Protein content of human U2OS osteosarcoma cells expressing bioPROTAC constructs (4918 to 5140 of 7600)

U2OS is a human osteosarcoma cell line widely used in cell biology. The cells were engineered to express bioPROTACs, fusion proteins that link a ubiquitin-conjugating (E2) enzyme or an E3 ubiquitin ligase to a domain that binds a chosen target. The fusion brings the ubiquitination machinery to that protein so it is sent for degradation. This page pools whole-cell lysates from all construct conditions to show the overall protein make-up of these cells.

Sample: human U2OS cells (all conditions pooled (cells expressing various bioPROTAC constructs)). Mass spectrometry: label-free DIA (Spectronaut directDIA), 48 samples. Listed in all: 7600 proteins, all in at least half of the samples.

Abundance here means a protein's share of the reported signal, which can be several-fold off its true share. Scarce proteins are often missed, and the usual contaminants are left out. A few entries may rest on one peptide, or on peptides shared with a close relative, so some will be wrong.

rank	gene	accession	name	abundance (ppm)
4918	PANK4	Q9NVE7	4'-phosphopantetheine phosphatase	10
4919	CFAP298	P57076	Cilia- and flagella-associated protein 298	10
4920	ADGRL2	O95490	Adhesion G protein-coupled receptor L2	10
4921	MICAL3	Q7RTP6	[F-actin]-monooxygenase MICAL3	10
4922	TAF5L	O75529	TAF5-like RNA polymerase II p300/CBP-associated factor-associated factor 65 kDa subunit 5L	10
4923	DCAF4	Q8WV16	DDB1- and CUL4-associated factor 4	10
4924	HSCB	Q8IWL3	Iron-sulfur cluster co-chaperone protein HscB	10
4925	MAN1A2	O60476	Mannosyl-oligosaccharide 1,2-alpha-mannosidase IB	10
4926	LYRM4	Q9HD34	LYR motif-containing protein 4	10
4927	ANO10	Q9NW15	Anoctamin-10	10
4928	OCRL	Q01968	Inositol polyphosphate 5-phosphatase OCRL	10
4929	TFE3	P19532	Transcription factor E3	10
4930	PYROXD1	Q8WU10	Pyridine nucleotide-disulfide oxidoreductase domain-containing protein 1	10
4931	COG3	Q96JB2	Conserved oligomeric Golgi complex subunit 3	10
4932	RIOK2	Q9BVS4	Serine/threonine-protein kinase RIO2	10
4933	EXD2	Q9NVH0	Exonuclease 3'-5' domain-containing protein 2	10
4934	PIK3R4	Q99570	Phosphoinositide 3-kinase regulatory subunit 4	9.9
4935	RCC1L	Q96I51	RCC1-like G exchanging factor-like protein	9.9
4936	KCTD9	Q7L273	BTB/POZ domain-containing protein KCTD9	9.9
4937	STK38L	Q9Y2H1	Serine/threonine-protein kinase 38-like	9.9
4938	LIN52	Q52LA3	Protein lin-52 homolog	9.9
4939	OTUD4	Q01804	OTU domain-containing protein 4	9.9
4940	PHRF1	Q9P1Y6	PHD and RING finger domain-containing protein 1	9.9
4941	GSTM4	Q03013	Glutathione S-transferase Mu 4	9.9
4942	WDR24	Q96S15	GATOR2 complex protein WDR24	9.9
4943	MED12	Q93074	Mediator of RNA polymerase II transcription subunit 12	9.9
4944	GTF2H4	Q92759	General transcription factor IIH subunit 4	9.9
4945	PLPP2	O43688	Phospholipid phosphatase 2	9.9
4946	ZHX3	Q9H4I2	Zinc fingers and homeoboxes protein 3	9.9
4947	FEZ2	Q9UHY8	Fasciculation and elongation protein zeta-2	9.9
4948	PTPN14	Q15678	Tyrosine-protein phosphatase non-receptor type 14	9.9
4949	HNMT	P50135	Histamine N-methyltransferase	9.9
4950	TAPBP	O15533	Tapasin	9.9
4951	C19orf12	Q9NSK7	Protein C19orf12	9.9
4952	ARHGAP35	Q9NRY4	Rho GTPase-activating protein 35	9.9
4953	PHKG2	P15735	Phosphorylase b kinase gamma catalytic chain, liver/testis isoform	9.9
4954	GRIP2/GRIP1	Q9C0E4	Glutamate receptor-interacting protein 2	9.9
4955	ENPP4	Q9Y6X5	Bis(5'-adenosyl)-triphosphatase ENPP4	9.9
4956	HAUS7	Q99871	HAUS augmin-like complex subunit 7	9.9
4957	B3GLCT	Q6Y288	Beta-1,3-glucosyltransferase	9.9
4958	DDX43	Q9NXZ2	Probable ATP-dependent RNA helicase DDX43	9.9
4959	AMMECR1L	Q6DCA0	AMMECR1-like protein	9.9
4960	CCDC117	Q8IWD4	Coiled-coil domain-containing protein 117	9.9
4961	ELP4	Q96EB1	Elongator complex protein 4	9.9
4962	PLCD1	P51178	1-phosphatidylinositol 4,5-bisphosphate phosphodiesterase delta-1	9.9
4963	FAS	P25445	Tumor necrosis factor receptor superfamily member 6	9.9
4964	CENPP	Q6IPU0	Centromere protein P	9.8
4965	JUP	P14923	Junction plakoglobin	9.8
4966	FOXJ3	Q9UPW0	Forkhead box protein J3	9.8
4967	SH3D19	Q5HYK7	SH3 domain-containing protein 19	9.8
4968	RAPH1	Q70E73	Ras-associated and pleckstrin homology domains-containing protein 1	9.8
4969	BCL2L13	Q9BXK5	Bcl-2-like protein 13	9.8
4970	ZNFX1	Q9P2E3	NFX1-type zinc finger-containing protein 1	9.8
4971	KATNA1	O75449	Katanin p60 ATPase-containing subunit A1	9.8
4972	FKBP7	Q9Y680	Peptidyl-prolyl cis-trans isomerase FKBP7	9.8
4973	NDUFB7	P17568	NADH dehydrogenase [ubiquinone] 1 beta subcomplex subunit 7	9.8
4974	NAB2	Q15742	NGFI-A-binding protein 2	9.8
4975	RCHY1	Q96PM5	RING finger and CHY zinc finger domain-containing protein 1	9.8
4976	ERCC6	Q03468	DNA excision repair protein ERCC-6	9.8
4977	WWC2	Q6AWC2	Protein WWC2	9.8
4978	FBXL18	Q96ME1	F-box/LRR-repeat protein 18	9.8
4979	ZDHHC13	Q8IUH4	Palmitoyltransferase ZDHHC13	9.8
4980	USP34	Q70CQ2	Ubiquitin carboxyl-terminal hydrolase 34	9.7
4981	SMAD3	P84022	Mothers against decapentaplegic homolog 3	9.7
4982	SCRN3	Q0VDG4	Secernin-3	9.7
4983	SUV39H1	O43463	Histone-lysine N-methyltransferase SUV39H1	9.7
4984	MT1E	P04732	Metallothionein-1E	9.7
4985	ANKFY1	Q9P2R3	Rabankyrin-5	9.7
4986	FOSL2	P15408	Fos-related antigen 2	9.7
4987	RELCH	Q9P260	RAB11-binding protein RELCH	9.7
4988	MZT1	Q08AG7	Mitotic-spindle organizing protein 1	9.7
4989	SPAG1	Q07617	Sperm-associated antigen 1	9.7
4990	NDST1	P52848	Bifunctional heparan sulfate N-deacetylase/N-sulfotransferase 1	9.7
4991	CKMT1A	P12532	Creatine kinase U-type, mitochondrial	9.7
4992	BDH2	Q9BUT1	Dehydrogenase/reductase SDR family member 6	9.7
4993	UBR3	Q6ZT12	E3 ubiquitin-protein ligase UBR3	9.7
4994	LUM	P51884	Lumican	9.7
4995	LETMD1	Q6P1Q0	LETM1 domain-containing protein 1	9.7
4996	RASAL2	Q9UJF2	Ras GTPase-activating protein nGAP	9.7
4997	CASC3	O15234	Protein CASC3	9.7
4998	ATM	Q13315	Serine-protein kinase ATM	9.7
4999	YDJC	A8MPS7	Carbohydrate deacetylase	9.6
5000	EBP	Q15125	3-beta-hydroxysteroid-Delta(8),Delta(7)-isomerase	9.6
5001	NOM1	Q5C9Z4	Nucleolar MIF4G domain-containing protein 1	9.6
5002	IFITM3	Q01628	Interferon-induced transmembrane protein 3	9.6
5003	MEN1	O00255	Menin	9.6
5004	MCCC1	Q96RQ3	Methylcrotonoyl-CoA carboxylase subunit alpha, mitochondrial	9.6
5005	LSM2	Q9Y333	U6 snRNA-associated Sm-like protein LSm2	9.6
5006	ABCC1	P33527	Multidrug resistance-associated protein 1	9.6
5007	CLSPN	Q9HAW4	Claspin	9.6
5008	DENND2B	P78524	DENN domain-containing protein 2B	9.6
5009	SLC30A7	Q8NEW0	Zinc transporter 7	9.6
5010	HUS1	O60921	Checkpoint protein HUS1	9.6
5011	CEP135	Q66GS9	Centrosomal protein of 135 kDa	9.6
5012	NMNAT1	Q9HAN9	Nicotinamide/nicotinic acid mononucleotide adenylyltransferase 1	9.6
5013	NOP10	Q9NPE3	H/ACA ribonucleoprotein complex subunit 3	9.5
5014	GDAP1	Q8TB36	Ganglioside-induced differentiation-associated protein 1	9.5
5015	KIAA0319L	Q8IZA0	Dyslexia-associated protein KIAA0319-like protein	9.5
5016	HAUS5	O94927	HAUS augmin-like complex subunit 5	9.5
5017	FOXP1	Q9H334	Forkhead box protein P1	9.5
5018	JMJD1C	Q15652	Probable JmjC domain-containing histone demethylation protein 2C	9.5
5019	ME1	P48163	NADP-dependent malic enzyme	9.5
5020	MRPL22	Q9NWU5	Large ribosomal subunit protein uL22m	9.5
5021	SS18L1	O75177	Calcium-responsive transactivator	9.5
5022	PALD1	Q9ULE6	Paladin	9.5
5023	PRR11	Q96HE9	Proline-rich protein 11	9.5
5024	HINT3	Q9NQE9	Adenosine 5'-monophosphoramidase HINT3	9.5
5025	POGK	Q9P215	Pogo transposable element with KRAB domain	9.5
5026	STX17	P56962	Syntaxin-17	9.5
5027	ZNF318	Q5VUA4	Zinc finger protein 318	9.5
5028	CDCA7L	Q96GN5	Cell division cycle-associated 7-like protein	9.5
5029	PRMT6	Q96LA8	Protein arginine N-methyltransferase 6	9.5
5030	EHHADH	Q08426	Peroxisomal bifunctional enzyme	9.5
5031	CCDC82	Q8N4S0	Coiled-coil domain-containing protein 82	9.4
5032	HEATR3	Q7Z4Q2	HEAT repeat-containing protein 3	9.4
5033	PKP2	Q99959	Plakophilin-2	9.4
5034	ABRACL	Q9P1F3	Costars family protein ABRACL	9.4
5035	CMTR2	Q8IYT2	Cap-specific mRNA (nucleoside-2'-O-)-methyltransferase 2	9.4
5036	TUT7	Q5VYS8	Terminal uridylyltransferase 7	9.4
5037	UNG	P13051	Uracil-DNA glycosylase	9.4
5038	BAP1	Q92560	Ubiquitin carboxyl-terminal hydrolase BAP1	9.4
5039	ZCCHC9	Q8N567	Zinc finger CCHC domain-containing protein 9	9.4
5040	CCDC152	Q4G0S7	Coiled-coil domain-containing protein 152	9.4
5041	HDDC3	Q8N4P3	Guanosine-3',5'-bis(diphosphate) 3'-pyrophosphohydrolase MESH1	9.4
5042	GDAP2	Q9NXN4	Ganglioside-induced differentiation-associated protein 2	9.4
5043	B2M	P61769	Beta-2-microglobulin	9.4
5044	TXNL4B	Q9NX01	Thioredoxin-like protein 4B	9.4
5045	ZNF330	Q9Y3S2	Zinc finger protein 330	9.4
5046	NANP	Q8TBE9	N-acylneuraminate-9-phosphatase	9.4
5047	RDH13	Q8NBN7	Retinol dehydrogenase 13	9.4
5048	NCOA3	Q9Y6Q9	Nuclear receptor coactivator 3	9.4
5049	FYTTD1	Q96QD9	UAP56-interacting factor	9.4
5050	PPP1R21	Q6ZMI0	Protein phosphatase 1 regulatory subunit 21	9.3
5051	CNOT8	Q9UFF9	CCR4-NOT transcription complex subunit 8	9.3
5052	MT-ATP6	P00846	ATP synthase F(0) complex subunit a	9.3
5053	MAP2	P11137	Microtubule-associated protein 2	9.3
5054	IDH3G	P51553	Isocitrate dehydrogenase [NAD] subunit gamma, mitochondrial	9.3
5055	FYCO1	Q9BQS8	FYVE and coiled-coil domain-containing protein 1	9.3
5056	RRAGC	Q9HB90	Ras-related GTP-binding protein C	9.3
5057	DPH6	Q7L8W6	Diphthine--ammonia ligase	9.3
5058	FIBP	O43427	Acidic fibroblast growth factor intracellular-binding protein	9.3
5059	USP28	Q96RU2	Ubiquitin carboxyl-terminal hydrolase 28	9.3
5060	FAM171A2	A8MVW0	Protein FAM171A2	9.3
5061	GCC1	Q96CN9	GRIP and coiled-coil domain-containing protein 1	9.3
5062	RAD51C	O43502	DNA repair protein RAD51 homolog 3	9.3
5063	CERS5	Q8N5B7	Ceramide synthase 5	9.3
5064	ABRAXAS1	Q6UWZ7	BRCA1-A complex subunit Abraxas 1	9.3
5065	ZNF579	Q8NAF0	Zinc finger protein 579	9.3
5066	DCTN5	Q9BTE1	Dynactin subunit 5	9.3
5067	WARS2	Q9UGM6	Tryptophan--tRNA ligase, mitochondrial	9.3
5068	ARHGEF10	O15013	Rho guanine nucleotide exchange factor 10	9.3
5069	ANKIB1	Q9P2G1	Ankyrin repeat and IBR domain-containing protein 1	9.3
5070	FBXW11	Q9UKB1	F-box/WD repeat-containing protein 11	9.3
5071	SHROOM1	Q2M3G4	Protein Shroom1	9.2
5072	MRPL14	Q6P1L8	Large ribosomal subunit protein uL14m	9.2
5073	WDR89	Q96FK6	WD repeat-containing protein 89	9.2
5074	PDK1	Q15118	[Pyruvate dehydrogenase (acetyl-transferring)] kinase isozyme 1, mitochondrial	9.2
5075	STXBP2	Q15833	Syntaxin-binding protein 2	9.2
5076	PTCD1	O75127	Pentatricopeptide repeat-containing protein 1, mitochondrial	9.2
5077	MED18	Q9BUE0	Mediator of RNA polymerase II transcription subunit 18	9.2
5078	CEP44	Q9C0F1	Centrosomal protein of 44 kDa	9.2
5079	COMMD7	Q86VX2	COMM domain-containing protein 7	9.2
5080	LIPA	P38571	Lysosomal acid lipase/cholesteryl ester hydrolase	9.2
5081	BRMS1	Q9HCU9	Breast cancer metastasis-suppressor 1	9.2
5082	N4BP1	O75113	NEDD4-binding protein 1	9.2
5083	APBB2	Q92870	Amyloid beta precursor protein binding family B member 2	9.2
5084	DOK1	Q99704	Docking protein 1	9.2
5085	AKAP17A	Q02040	A-kinase anchor protein 17A	9.2
5086	MAN1A1	P33908	Mannosyl-oligosaccharide 1,2-alpha-mannosidase IA	9.2
5087	MAPRE3	Q9UPY8	Microtubule-associated protein RP/EB family member 3	9.2
5088	CCDC59	Q9P031	Thyroid transcription factor 1-associated protein 26	9.2
5089	ENG	P17813	Endoglin	9.2
5090	LATS1	O95835	Serine/threonine-protein kinase LATS1	9.1
5091	ACTG1	P63261	Actin, cytoplasmic 2	9.1
5092	STX1B	P61266	Syntaxin-1B	9.1
5093	TSEN15	Q8WW01	tRNA-splicing endonuclease subunit Sen15	9.1
5094	MCC	P23508	Colorectal mutant cancer protein	9.1
5095	MLLT11	Q13015	Protein AF1q	9.1
5096	SETX	Q7Z333	Probable helicase senataxin	9.1
5097	OSTM1	Q86WC4	Osteopetrosis-associated transmembrane protein 1	9.1
5098	KATNB1	Q9BVA0	Katanin p80 WD40 repeat-containing subunit B1	9.1
5099	RPUSD2	Q8IZ73	Pseudouridylate synthase RPUSD2	9.1
5100	WDR75	Q8IWA0	WD repeat-containing protein 75	9.1
5101	UXT	Q9UBK9	Protein UXT	9.1
5102	ACSS2	Q9NR19	Acetyl-coenzyme A synthetase, cytoplasmic	9.1
5103	RASSF2	P50749	Ras association domain-containing protein 2	9.1
5104	YIPF3	Q9GZM5	Protein YIPF3	9.1
5105	ANO6	Q4KMQ2	Anoctamin-6	9.1
5106	KRAS	P01116	GTPase KRas	9.1
5107	AGPAT4	Q9NRZ5	1-acyl-sn-glycerol-3-phosphate acyltransferase delta	9.1
5108	WDR45B	Q5MNZ6	WD repeat domain phosphoinositide-interacting protein 3	9.1
5109	TYW5	A2RUC4	tRNA wybutosine-synthesizing protein 5	9
5110	OSGEPL1	Q9H4B0	tRNA N6-adenosine threonylcarbamoyltransferase, mitochondrial	9
5111	ATG4B	Q9Y4P1	Cysteine protease ATG4B	9
5112	RAB31	Q13636	Ras-related protein Rab-31	9
5113	INTS4	Q96HW7	Integrator complex subunit 4	9
5114	MIOS	Q9NXC5	GATOR2 complex protein MIOS	9
5115	CENPO	Q9BU64	Centromere protein O	9
5116	RBFA	Q8N0V3	Putative ribosome-binding factor A, mitochondrial	9
5117	TRMT11	Q7Z4G4	tRNA (guanine(10)-N(2))-methyltransferase TRMT11	9
5118	QTRT1	Q9BXR0	Queuine tRNA-ribosyltransferase catalytic subunit 1	9
5119	DZIP3	Q86Y13	E3 ubiquitin-protein ligase DZIP3	9
5120	BECN1	Q14457	Beclin-1	9
5121	GOSR1	O95249	Golgi SNAP receptor complex member 1	9
5122	UBE3C	Q15386	Ubiquitin-protein ligase E3C	9
5123	SLC25A19	Q9HC21	Mitochondrial thiamine pyrophosphate carrier	9
5124	TANC2	Q9HCD6	Protein TANC2	9
5125	CDK19	Q9BWU1	Cyclin-dependent kinase 19	9
5126	ANKRD50	Q9ULJ7	Ankyrin repeat domain-containing protein 50	9
5127	MSL1	Q68DK7	Male-specific lethal 1 homolog	9
5128	LENG8	Q96PV6	Leukocyte receptor cluster member 8	9
5129	CHID1	Q9BWS9	Chitinase domain-containing protein 1	9
5130	ARMC1	Q9NVT9	Armadillo repeat-containing protein 1	9
5131	CRACR2A	Q9BSW2	EF-hand calcium-binding domain-containing protein 4B	9
5132	TBC1D4	O60343	TBC1 domain family member 4	9
5133	HAUS3	Q68CZ6	HAUS augmin-like complex subunit 3	9
5134	BAG1	Q99933	BAG family molecular chaperone regulator 1	8.9
5135	SLC4A7	Q9Y6M7	Sodium bicarbonate cotransporter 3	8.9
5136	CASP6	P55212	Caspase-6	8.9
5137	LRRC42	Q9Y546	Leucine-rich repeat-containing protein 42	8.9
5138	POLR1F	Q3B726	DNA-directed RNA polymerase I subunit RPA43	8.9
5139	BNIP3L	O60238	BCL2/adenovirus E1B 19 kDa protein-interacting protein 3-like	8.9
5140	MBOAT2	Q6ZWT7	Membrane-bound glycerophospholipid O-acyltransferase 2	8.9